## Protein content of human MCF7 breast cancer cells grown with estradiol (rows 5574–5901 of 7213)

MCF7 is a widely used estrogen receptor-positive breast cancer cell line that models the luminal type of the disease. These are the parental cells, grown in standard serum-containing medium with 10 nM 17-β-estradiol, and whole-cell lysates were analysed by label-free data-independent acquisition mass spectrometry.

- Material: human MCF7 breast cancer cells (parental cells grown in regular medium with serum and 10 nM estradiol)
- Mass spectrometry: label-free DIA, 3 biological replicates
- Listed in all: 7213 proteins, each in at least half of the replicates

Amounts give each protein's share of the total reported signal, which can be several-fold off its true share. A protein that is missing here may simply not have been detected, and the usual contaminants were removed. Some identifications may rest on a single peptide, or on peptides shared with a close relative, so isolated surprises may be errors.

5574. JAK1 (Tyrosine-protein kinase JAK1) | 7.3 ppm
5575. IRAK1 (Interleukin-1 receptor-associated kinase 1) | 7.3 ppm
5576. TDP2 (Tyrosyl-DNA phosphodiesterase 2) | 7.3 ppm
5577. ATXN7 (Ataxin-7) | 7.3 ppm
5578. ZMYM4 (Zinc finger MYM-type protein 4) | 7.3 ppm
5579. DHRS1 (Dehydrogenase/reductase SDR family member 1) | 7.3 ppm
5580. TBC1D13 (TBC1 domain family member 13) | 7.3 ppm
5581. SNAPC4 (snRNA-activating protein complex subunit 4) | 7.3 ppm
5582. ACP6 (Lysophosphatidic acid phosphatase type 6) | 7.3 ppm
5583. POMT1 (Protein O-mannosyl-transferase 1) | 7.3 ppm
5584. NR2F6 (Nuclear receptor subfamily 2 group F member 6) | 7.3 ppm
5585. TCEA3 (Transcription elongation factor A protein 3) | 7.3 ppm
5586. KDM2B (Lysine-specific demethylase 2B) | 7.3 ppm
5587. DMAC1 (Distal membrane-arm assembly complex protein 1) | 7.3 ppm
5588. RALGPS2 (Ras-specific guanine nucleotide-releasing factor RalGPS2) | 7.3 ppm
5589. KDM5B (Lysine-specific demethylase 5B) | 7.2 ppm
5590. IFT74 (Intraflagellar transport protein 74 homolog) | 7.2 ppm
5591. CDYL2 (Chromodomain Y-like protein 2) | 7.2 ppm
5592. WDR47 (WD repeat-containing protein 47) | 7.2 ppm
5593. SMC6 (Structural maintenance of chromosomes protein 6) | 7.2 ppm
5594. RNF223 (RING finger protein 223) | 7.2 ppm
5595. CIR1 (Corepressor interacting with RBPJ 1) | 7.2 ppm
5596. ANKRD39 (Ankyrin repeat domain-containing protein 39) | 7.2 ppm
5597. ARL15 (ADP-ribosylation factor-like protein 15) | 7.2 ppm
5598. RBPJ (Recombining binding protein suppressor of hairless) | 7.2 ppm
5599. TFDP1 (Transcription factor Dp-1) | 7.2 ppm
5600. SLC35A1 (CMP-sialic acid transporter) | 7.2 ppm
5601. ATG2B (Autophagy-related protein 2 homolog B) | 7.2 ppm
5602. SLAIN1 (SLAIN motif-containing protein 1) | 7.2 ppm
5603. CCNC (Cyclin-C) | 7.2 ppm
5604. SORBS3 (Vinexin) | 7.2 ppm
5605. SLC26A6 (Solute carrier family 26 member 6) | 7.2 ppm
5606. MPV17L2 (Mpv17-like protein 2) | 7.2 ppm
5607. UVRAG (UV radiation resistance-associated gene protein) | 7.2 ppm
5608. SDR39U1 (Epimerase family protein SDR39U1) | 7.1 ppm
5609. DTX3L (E3 ubiquitin-protein ligase DTX3L) | 7.1 ppm
5610. RARS2 (Probable arginine--tRNA ligase, mitochondrial) | 7.1 ppm
5611. PRKAB2 (5'-AMP-activated protein kinase subunit beta-2) | 7.1 ppm
5612. CMIP (C-Maf-inducing protein) | 7.1 ppm
5613. KBTBD2 (Kelch repeat and BTB domain-containing protein 2) | 7.1 ppm
5614. COMMD9 (COMM domain-containing protein 9) | 7.1 ppm
5615. GGACT (Gamma-glutamylaminecyclotransferase) | 7.1 ppm
5616. PPCDC (Phosphopantothenoylcysteine decarboxylase) | 7.1 ppm
5617. CAB39L (Calcium-binding protein 39-like) | 7.1 ppm
5618. URGCP (Up-regulator of cell proliferation) | 7.1 ppm
5619. CA5B (Carbonic anhydrase 5B, mitochondrial) | 7.1 ppm
5620. FAM83G (Protein FAM83G) | 7.1 ppm
5621. CHURC1 (Protein Churchill) | 7.1 ppm
5622. ABCA3 (Phospholipid-transporting ATPase ABCA3) | 7.1 ppm
5623. SIRT3 (NAD-dependent protein deacetylase sirtuin-3, mitochondrial) | 7 ppm
5624. RHOF (Rho-related GTP-binding protein RhoF) | 7 ppm
5625. CDS2 (Phosphatidate cytidylyltransferase 2) | 7 ppm
5626. MAP2 (Microtubule-associated protein 2) | 7 ppm
5627. COL18A1 (Collagen alpha-1(XVIII) chain) | 7 ppm
5628. RARA (Retinoic acid receptor alpha) | 7 ppm
5629. MND1 (Meiotic nuclear division protein 1 homolog) | 7 ppm
5630. NDUFAF6 (NADH dehydrogenase (ubiquinone) complex I, assembly factor 6) | 7 ppm
5631. NME7 (Nucleoside diphosphate kinase homolog 7) | 7 ppm
5632. TOP3A (DNA topoisomerase 3-alpha) | 7 ppm
5633. GPRASP2 (G-protein coupled receptor-associated sorting protein 2) | 7 ppm
5634. TEFM (Transcription elongation factor, mitochondrial) | 7 ppm
5635. RNF115 (E3 ubiquitin-protein ligase RNF115) | 7 ppm
5636. TRIM16L (Tripartite motif-containing protein 16-like protein) | 7 ppm
5637. ZFAND5 (AN1-type zinc finger protein 5) | 7 ppm
5638. POLD4 (DNA polymerase delta subunit 4) | 7 ppm
5639. HERC2 (E3 ubiquitin-protein ligase HERC2) | 7 ppm
5640. E2F4 (Transcription factor E2F4) | 7 ppm
5641. NCR3LG1 (Natural cytotoxicity triggering receptor 3 ligand 1) | 7 ppm
5642. CCDC88C (Protein Daple) | 6.9 ppm
5643. CD82 (CD82 antigen) | 6.9 ppm
5644. TRPC4AP (Short transient receptor potential channel 4-associated protein) | 6.9 ppm
5645. BAP1 (Ubiquitin carboxyl-terminal hydrolase BAP1) | 6.9 ppm
5646. PLCG2 (1-phosphatidylinositol 4,5-bisphosphate phosphodiesterase gamma-2) | 6.9 ppm
5647. HASPIN (Serine/threonine-protein kinase haspin) | 6.9 ppm
5648. ZYG11B (Protein zyg-11 homolog B) | 6.9 ppm
5649. WDR59 (GATOR2 complex protein WDR59) | 6.9 ppm
5650. CHMP4C (Charged multivesicular body protein 4c) | 6.9 ppm
5651. KRAS (GTPase KRas) | 6.9 ppm
5652. NPRL3 (GATOR1 complex protein NPRL3) | 6.9 ppm
5653. DCUN1D4 (DCN1-like protein 4) | 6.9 ppm
5654. SLC30A9 (Proton-coupled zinc antiporter SLC30A9, mitochondrial) | 6.9 ppm
5655. PRR12 (Proline-rich protein 12) | 6.9 ppm
5656. NMI (N-myc-interactor) | 6.9 ppm
5657. UBP1 (Upstream-binding protein 1) | 6.9 ppm
5658. LPIN1 (Phosphatidate phosphatase LPIN1) | 6.9 ppm
5659. SP3 (Transcription factor Sp3) | 6.9 ppm
5660. SLC39A1 (Zinc transporter ZIP1) | 6.9 ppm
5661. TBC1D22A (TBC1 domain family member 22A) | 6.9 ppm
5662. TNFRSF12A (Tumor necrosis factor receptor superfamily member 12A) | 6.9 ppm
5663. TMT1A (Thiol S-methyltransferase TMT1A) | 6.9 ppm
5664. MANBA (Beta-mannosidase) | 6.9 ppm
5665. SORL1 (Sortilin-related receptor) | 6.9 ppm
5666. OGDHL (2-oxoglutarate dehydrogenase-like, mitochondrial) | 6.9 ppm
5667. TAF3 (Transcription initiation factor TFIID subunit 3) | 6.8 ppm
5668. CLASRP (CLK4-associating serine/arginine rich protein) | 6.8 ppm
5669. TADA1 (Transcriptional adapter 1) | 6.8 ppm
5670. CYTH2 (Cytohesin-2) | 6.8 ppm
5671. TSPYL1 (Testis-specific Y-encoded-like protein 1) | 6.8 ppm
5672. AGFG2 (Arf-GAP domain and FG repeat-containing protein 2) | 6.8 ppm
5673. C18orf32 (UPF0729 protein C18orf32) | 6.8 ppm
5674. RALBP1 (RalA-binding protein 1) | 6.8 ppm
5675. EAF1 (ELL-associated factor 1) | 6.8 ppm
5676. RAB2B (Ras-related protein Rab-2B) | 6.8 ppm
5677. CASTOR2 (Cytosolic arginine sensor for mTORC1 subunit 2) | 6.8 ppm
5678. MYO5B (Unconventional myosin-Vb) | 6.8 ppm
5679. CBLL1 (E3 ubiquitin-protein ligase Hakai) | 6.8 ppm
5680. COA1 (Cytochrome c oxidase assembly factor 1 homolog) | 6.8 ppm
5681. TMEM41B (Transmembrane protein 41B) | 6.8 ppm
5682. PXDN (Peroxidasin homolog) | 6.8 ppm
5683. MANEA (Glycoprotein endo-alpha-1,2-mannosidase) | 6.8 ppm
5684. DNAJC6 (Auxilin) | 6.8 ppm
5685. ORMDL3 (ORM1-like protein 3) | 6.8 ppm
5686. PRSS8 (Prostasin) | 6.8 ppm
5687. ARMCX1 (Armadillo repeat-containing X-linked protein 1) | 6.8 ppm
5688. THAP12 (52 kDa repressor of the inhibitor of the protein kinase) | 6.8 ppm
5689. NDUFAF8 (NADH dehydrogenase [ubiquinone] 1 alpha subcomplex assembly factor 8) | 6.8 ppm
5690. RAD17 (Cell cycle checkpoint protein RAD17) | 6.8 ppm
5691. MINDY1 (Ubiquitin carboxyl-terminal hydrolase MINDY-1) | 6.8 ppm
5692. SMARCAL1 (SWI/SNF-related matrix-associated actin-dependent regulator of chromatin subfamily A-like protein 1) | 6.7 ppm
5693. COX17 (Cytochrome c oxidase copper chaperone) | 6.7 ppm
5694. TMEM254 (Transmembrane protein 254) | 6.7 ppm
5695. SDCBP (Syntenin-1) | 6.7 ppm
5696. ZNF830 (Zinc finger protein 830) | 6.7 ppm
5697. NRCAM (Neuronal cell adhesion molecule) | 6.7 ppm
5698. WDR54 (WD repeat-containing protein 54) | 6.7 ppm
5699. CENPQ (Centromere protein Q) | 6.7 ppm
5700. PARP9 (Protein mono-ADP-ribosyltransferase PARP9) | 6.7 ppm
5701. APH1A (Gamma-secretase subunit APH-1A) | 6.7 ppm
5702. CDCA2 (Cell division cycle-associated protein 2) | 6.7 ppm
5703. DNAJB14 (DnaJ homolog subfamily B member 14) | 6.7 ppm
5704. TBC1D7 (TBC1 domain family member 7) | 6.7 ppm
5705. PGS1 (CDP-diacylglycerol--glycerol-3-phosphate 3-phosphatidyltransferase, mitochondrial) | 6.7 ppm
5706. PIAS3 (E3 SUMO-protein ligase PIAS3) | 6.7 ppm
5707. GAMT (Guanidinoacetate N-methyltransferase) | 6.7 ppm
5708. SLC19A2 (Thiamine transporter 1) | 6.7 ppm
5709. CALB2 (Calretinin) | 6.7 ppm
5710. GPRC5A (Retinoic acid-induced protein 3) | 6.7 ppm
5711. MANEAL (Glycoprotein endo-alpha-1,2-mannosidase-like protein) | 6.7 ppm
5712. RCHY1 (RING finger and CHY zinc finger domain-containing protein 1) | 6.7 ppm
5713. PPFIBP1 (Liprin-beta-1) | 6.6 ppm
5714. STYX (Serine/threonine/tyrosine-interacting protein) | 6.6 ppm
5715. MSX2 (Homeobox protein MSX-2) | 6.6 ppm
5716. LUZP1 (Leucine zipper protein 1) | 6.6 ppm
5717. AMMECR1 (Nuclear protein AMMECR1) | 6.6 ppm
5718. WASHC3 (WASH complex subunit 3) | 6.6 ppm
5719. SRSF8 (Serine/arginine-rich splicing factor 8) | 6.6 ppm
5720. RNF167 (E3 ubiquitin-protein ligase RNF167) | 6.6 ppm
5721. SH3PXD2B (SH3 and PX domain-containing protein 2B) | 6.6 ppm
5722. TRAPPC8 (Trafficking protein particle complex subunit 8) | 6.6 ppm
5723. ATP11C (Phospholipid-transporting ATPase IG) | 6.6 ppm
5724. KLHDC10 (Kelch domain-containing protein 10) | 6.6 ppm
5725. TMUB1 (Transmembrane and ubiquitin-like domain-containing protein 1) | 6.6 ppm
5726. TNK1 (Non-receptor tyrosine-protein kinase TNK1) | 6.6 ppm
5727. SHISA2 (Protein shisa-2 homolog) | 6.6 ppm
5728. PRKACB (cAMP-dependent protein kinase catalytic subunit beta) | 6.6 ppm
5729. ANKRD40 (Ankyrin repeat domain-containing protein 40) | 6.6 ppm
5730. JMY (Junction-mediating and -regulatory protein) | 6.6 ppm
5731. NOTCH3 (Neurogenic locus notch homolog protein 3) | 6.6 ppm
5732. ATP8B1 (Phospholipid-transporting ATPase IC) | 6.5 ppm
5733. PNPLA2 (Patatin-like phospholipase domain-containing protein 2) | 6.5 ppm
5734. LRRC42 (Leucine-rich repeat-containing protein 42) | 6.5 ppm
5735. TOR2A (Torsin-2A) | 6.5 ppm
5736. RAVER2 (Ribonucleoprotein PTB-binding 2) | 6.5 ppm
5737. CEMIP2 (Cell surface hyaluronidase CEMIP2) | 6.5 ppm
5738. KDELR2 (ER lumen protein-retaining receptor 2) | 6.5 ppm
5739. RBM7 (RNA-binding protein 7) | 6.5 ppm
5740. ARB2A (Cotranscriptional regulator ARB2A) | 6.5 ppm
5741. KLC3 (Kinesin light chain 3) | 6.5 ppm
5742. PYGL (Glycogen phosphorylase, liver form) | 6.5 ppm
5743. CEP170 (Centrosomal protein of 170 kDa) | 6.5 ppm
5744. EHBP1 (EH domain-binding protein 1) | 6.5 ppm
5745. KDF1 (Keratinocyte differentiation factor 1) | 6.5 ppm
5746. SETMAR (Histone-lysine N-methyltransferase SETMAR) | 6.5 ppm
5747. DPAGT1 (UDP-N-acetylglucosamine--dolichyl-phosphate N-acetylglucosaminephosphotransferase) | 6.5 ppm
5748. ELMO2 (Engulfment and cell motility protein 2) | 6.5 ppm
5749. PPOX (Protoporphyrinogen oxidase) | 6.5 ppm
5750. TBCEL (Tubulin-specific chaperone cofactor E-like protein) | 6.5 ppm
5751. CLN3 (Battenin) | 6.5 ppm
5752. BRD1 (Bromodomain-containing protein 1) | 6.5 ppm
5753. VAMP5 (Vesicle-associated membrane protein 5) | 6.5 ppm
5754. ABCB8 (Mitochondrial potassium channel ATP-binding subunit) | 6.5 ppm
5755. PTER (N-acetyltaurine hydrolase) | 6.4 ppm
5756. CLK4 (Dual specificity protein kinase CLK4) | 6.4 ppm
5757. CUL7 (Cullin-7) | 6.4 ppm
5758. SLC29A2 (Equilibrative nucleoside transporter 2) | 6.4 ppm
5759. FANCA (Fanconi anemia group A protein) | 6.4 ppm
5760. TIMM10B (Mitochondrial import inner membrane translocase subunit Tim10 B) | 6.4 ppm
5761. BSCL2 (Seipin) | 6.4 ppm
5762. MORC4 (MORC family CW-type zinc finger protein 4) | 6.4 ppm
5763. CHD1 (Chromodomain-helicase-DNA-binding protein 1) | 6.4 ppm
5764. AKT1S1 (Proline-rich AKT1 substrate 1) | 6.4 ppm
5765. GPAT4 (Glycerol-3-phosphate acyltransferase 4) | 6.4 ppm
5766. TRAPPC11 (Trafficking protein particle complex subunit 11) | 6.4 ppm
5767. NSL1 (Kinetochore-associated protein NSL1 homolog) | 6.4 ppm
5768. TBC1D9 (TBC1 domain family member 9) | 6.4 ppm
5769. ABHD5 (1-acylglycerol-3-phosphate O-acyltransferase ABHD5) | 6.4 ppm
5770. RBSN (Rabenosyn-5) | 6.4 ppm
5771. PRELID3B (PRELI domain containing protein 3B) | 6.4 ppm
5772. MNX1 (Motor neuron and pancreas homeobox protein 1) | 6.4 ppm
5773. RERG (Ras-related and estrogen-regulated growth inhibitor) | 6.4 ppm
5774. CTBS (Di-N-acetylchitobiase) | 6.3 ppm
5775. ALKBH1 (Nucleic acid dioxygenase ALKBH1) | 6.3 ppm
5776. AHR (Aryl hydrocarbon receptor) | 6.3 ppm
5777. TAP2 (Antigen peptide transporter 2) | 6.3 ppm
5778. C3orf38 (Uncharacterized protein C3orf38) | 6.3 ppm
5779. MAPRE2 (Microtubule-associated protein RP/EB family member 2) | 6.3 ppm
5780. THEM4 (Acyl-coenzyme A thioesterase THEM4) | 6.3 ppm
5781. CDC45 (Cell division control protein 45 homolog) | 6.3 ppm
5782. TFDP3 (Transcription factor Dp family member 3) | 6.3 ppm
5783. FEM1B (Protein fem-1 homolog B) | 6.3 ppm
5784. APC (Adenomatous polyposis coli protein) | 6.3 ppm
5785. HOMER2 (Homer protein homolog 2) | 6.3 ppm
5786. RNPC3 (RNA-binding region-containing protein 3) | 6.3 ppm
5787. CDAN1 (Codanin-1) | 6.3 ppm
5788. RBCK1 (RanBP-type and C3HC4-type zinc finger-containing protein 1) | 6.3 ppm
5789. SLC30A6 (Zinc transporter 6) | 6.3 ppm
5790. ADAT2 (tRNA-specific adenosine deaminase 2) | 6.3 ppm
5791. ATP2C2 (Calcium-transporting ATPase type 2C member 2) | 6.3 ppm
5792. FBRSL1 (Fibrosin-1-like protein) | 6.3 ppm
5793. NSMCE4A (Non-structural maintenance of chromosomes element 4 homolog A) | 6.3 ppm
5794. PRRC2B (Protein PRRC2B) | 6.3 ppm
5795. CDK17 (Cyclin-dependent kinase 17) | 6.3 ppm
5796. TYW1 (S-adenosyl-L-methionine-dependent tRNA 4-demethylwyosine synthase TYW1) | 6.2 ppm
5797. ACADS (Short-chain specific acyl-CoA dehydrogenase, mitochondrial) | 6.2 ppm
5798. TRIOBP (TRIO and F-actin-binding protein) | 6.2 ppm
5799. YPEL5 (Protein yippee-like 5) | 6.2 ppm
5800. FCSK (L-fucose kinase) | 6.2 ppm
5801. KLF16 (Krueppel-like factor 16) | 6.2 ppm
5802. UBE2J1 (Ubiquitin-conjugating enzyme E2 J1) | 6.2 ppm
5803. ADD3 (Gamma-adducin) | 6.2 ppm
5804. ALG9 (Alpha-1,2-mannosyltransferase ALG9) | 6.2 ppm
5805. IL10RB (Interleukin-10 receptor subunit beta) | 6.2 ppm
5806. TCF3 (Transcription factor E2-alpha) | 6.2 ppm
5807. BRD3 (Bromodomain-containing protein 3) | 6.2 ppm
5808. PRR14 (Proline-rich protein 14) | 6.2 ppm
5809. KANSL3 (KAT8 regulatory NSL complex subunit 3) | 6.2 ppm
5810. USP42 (Ubiquitin carboxyl-terminal hydrolase 42) | 6.2 ppm
5811. GTF2H3 (General transcription factor IIH subunit 3) | 6.2 ppm
5812. SLC9A6 (Sodium/hydrogen exchanger) | 6.2 ppm
5813. PAN2 (PAN2-PAN3 deadenylation complex catalytic subunit PAN2) | 6.2 ppm
5814. CRTC1 (CREB-regulated transcription coactivator 1) | 6.2 ppm
5815. MAP3K20 (Mitogen-activated protein kinase kinase kinase 20) | 6.1 ppm
5816. LCMT2 (tRNA wybutosine-synthesizing protein 4) | 6.1 ppm
5817. OSBPL5 (Oxysterol-binding protein-related protein 5) | 6.1 ppm
5818. SELENOF (Selenoprotein F) | 6.1 ppm
5819. RPAP2 (Putative RNA polymerase II subunit B1 CTD phosphatase RPAP2) | 6.1 ppm
5820. TMSB4X (Thymosin beta-4) | 6.1 ppm
5821. RNF145 (RING finger protein 145) | 6.1 ppm
5822. TRMT12 (tRNA wybutosine-synthesizing protein 2 homolog) | 6.1 ppm
5823. ENGASE (Cytosolic endo-beta-N-acetylglucosaminidase) | 6.1 ppm
5824. SCYL3 (Protein-associating with the carboxyl-terminal domain of ezrin) | 6.1 ppm
5825. SH3BP4 (SH3 domain-binding protein 4) | 6.1 ppm
5826. BCAP29 (B-cell receptor-associated protein 29) | 6.1 ppm
5827. FOXP4 (Forkhead box protein P4) | 6.1 ppm
5828. TXNDC15 (Thioredoxin domain-containing protein 15) | 6.1 ppm
5829. RNF138 (E3 ubiquitin-protein ligase RNF138) | 6.1 ppm
5830. TRIM4 (E3 ubiquitin-protein ligase TRIM4) | 6.1 ppm
5831. NDST1 (Bifunctional heparan sulfate N-deacetylase/N-sulfotransferase 1) | 6.1 ppm
5832. NFIB (Nuclear factor 1 B-type) | 6.1 ppm
5833. ARHGEF5 (Rho guanine nucleotide exchange factor 5) | 6.1 ppm
5834. MNT (Max-binding protein MNT) | 6.1 ppm
5835. VPS37B (Vacuolar protein sorting-associated protein 37B) | 6.1 ppm
5836. PSRC1 (Proline/serine-rich coiled-coil protein 1) | 6.1 ppm
5837. LPIN3 (Phosphatidate phosphatase LPIN3) | 6.1 ppm
5838. SLC7A2 (Cationic amino acid transporter 2) | 6.1 ppm
5839. SPIN1 (Spindlin-1) | 6.1 ppm
5840. SLC35E1 (Solute carrier family 35 member E1) | 6 ppm
5841. SLC39A6 (Zinc transporter ZIP6) | 6 ppm
5842. NMT2 (Glycylpeptide N-tetradecanoyltransferase 2) | 6 ppm
5843. SLC25A18 (Mitochondrial glutamate carrier 2) | 6 ppm
5844. VAMP4 (Vesicle-associated membrane protein 4) | 6 ppm
5845. TSC22D2 (TSC22 domain family protein 2) | 6 ppm
5846. PYROXD1 (Pyridine nucleotide-disulfide oxidoreductase domain-containing protein 1) | 6 ppm
5847. S100A9 (Protein S100-A9) | 6 ppm
5848. PHF10 (PHD finger protein 10) | 6 ppm
5849. COL1A1 (Collagen alpha-1(I) chain) | 6 ppm
5850. NHLRC3 (NHL repeat-containing protein 3) | 6 ppm
5851. P2RX4 (P2X purinoceptor 4) | 6 ppm
5852. ACTR8 (Actin-related protein 8) | 6 ppm
5853. COL3A1 (Collagen alpha-1(III) chain) | 6 ppm
5854. KDM4B (Lysine-specific demethylase 4B) | 6 ppm
5855. LPCAT4 (Lysophospholipid acyltransferase LPCAT4) | 6 ppm
5856. NAT14 (Probable N-acetyltransferase 14) | 6 ppm
5857. PHKA1 (Phosphorylase b kinase regulatory subunit alpha, skeletal muscle isoform) | 6 ppm
5858. AP5M1 (AP-5 complex subunit mu-1) | 6 ppm
5859. SNX33 (Sorting nexin-33) | 6 ppm
5860. ATG13 (Autophagy-related protein 13) | 6 ppm
5861. ERCC1 (DNA excision repair protein ERCC-1) | 6 ppm
5862. PACS2 (Phosphofurin acidic cluster sorting protein 2) | 6 ppm
5863. CASZ1 (Zinc finger protein castor homolog 1) | 6 ppm
5864. RC3H1 (Roquin-1) | 6 ppm
5865. GSTCD (Glutathione S-transferase C-terminal domain-containing protein) | 6 ppm
5866. EPHX2 (Bifunctional epoxide hydrolase 2) | 6 ppm
5867. SAC3D1 (SAC3 domain-containing protein 1) | 5.9 ppm
5868. HJURP (Holliday junction recognition protein) | 5.9 ppm
5869. ZNF768 (Zinc finger protein 768) | 5.9 ppm
5870. TMEM168 (Transmembrane protein 168) | 5.9 ppm
5871. ACSS1 (Acetyl-coenzyme A synthetase 2-like, mitochondrial) | 5.9 ppm
5872. PPM1L (Protein phosphatase 1L) | 5.9 ppm
5873. TARBP1 (tRNA (guanosine(18)-2'-O)-methyltransferase TARBP1) | 5.9 ppm
5874. PPP1R21 (Protein phosphatase 1 regulatory subunit 21) | 5.9 ppm
5875. PLXDC2 (Plexin domain-containing protein 2) | 5.9 ppm
5876. SMARCA2 (SWI/SNF-related matrix-associated actin-dependent regulator of chromatin subfamily A member 2) | 5.9 ppm
5877. NSD1 (Histone-lysine N-methyltransferase, H3 lysine-36 specific) | 5.9 ppm
5878. PPP1R18 (Phostensin) | 5.9 ppm
5879. NGRN (Neugrin) | 5.9 ppm
5880. MAGED4 (Melanoma-associated antigen D4) | 5.9 ppm
5881. BOLA1 (BolA-like protein 1) | 5.9 ppm
5882. HYAL2 (Hyaluronidase-2) | 5.9 ppm
5883. PHLDB1 (Pleckstrin homology-like domain family B member 1) | 5.9 ppm
5884. MGRN1 (E3 ubiquitin-protein ligase MGRN1) | 5.9 ppm
5885. PNISR (Arginine/serine-rich protein PNISR) | 5.9 ppm
5886. ERF (ETS domain-containing transcription factor ERF) | 5.9 ppm
5887. KMT2C (Histone-lysine N-methyltransferase 2C) | 5.9 ppm
5888. FAM219B (Protein FAM219B) | 5.9 ppm
5889. SIRT7 (NAD-dependent protein deacetylase sirtuin-7) | 5.9 ppm
5890. ASH1L (Histone-lysine N-methyltransferase ASH1L) | 5.8 ppm
5891. SH3BP5L (SH3 domain-binding protein 5-like) | 5.8 ppm
5892. NOMO1 (BOS complex subunit NOMO1) | 5.8 ppm
5893. DERPC (Decreased expression in renal and prostate cancer protein) | 5.8 ppm
5894. KLHDC2 (Kelch domain-containing protein 2) | 5.8 ppm
5895. DOLK (Dolichol kinase) | 5.8 ppm
5896. VPS37A (Vacuolar protein sorting-associated protein 37A) | 5.8 ppm
5897. FBXO17 (F-box only protein 17) | 5.8 ppm
5898. PFDN4 (Prefoldin subunit 4) | 5.8 ppm
5899. CHTF8 (Chromosome transmission fidelity protein 8 homolog) | 5.8 ppm
5900. MIB1 (E3 ubiquitin-protein ligase MIB1) | 5.8 ppm
5901. CCNDBP1 (Cyclin-D1-binding protein 1) | 5.8 ppm